# Caenorhabditis elegans Uncharacterized protein F26A3.7 (F26A3.7)

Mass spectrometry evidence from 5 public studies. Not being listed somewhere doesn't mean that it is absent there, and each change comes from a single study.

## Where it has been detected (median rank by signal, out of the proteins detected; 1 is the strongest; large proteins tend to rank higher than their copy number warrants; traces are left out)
- whole organism [no. 2400 of 4500 (1 study)]
- young adult [no. 3500 of 5400 (1 study)]
- whole animal [no. 4100 of 6000 (1 study)]

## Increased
- day 15 vs day 1 of adulthood, wild type, in whole adult C. elegans worms: 2.2× (n=4)

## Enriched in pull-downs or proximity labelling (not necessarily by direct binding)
- DAF-16::TurboID pull-down vs control line pull-down, wild-type background, in streptavidin pull-downs of biotinylated proteins from whole Caenorhabditis elegans animals: quantified only in DAF-16 wild type (n=3)
- DAF-16::TurboID pull-down in daf-2(e1370) vs control line pull-down, in streptavidin pull-downs of biotinylated proteins from whole Caenorhabditis elegans animals: quantified only in DAF-16 daf-2 (n=3)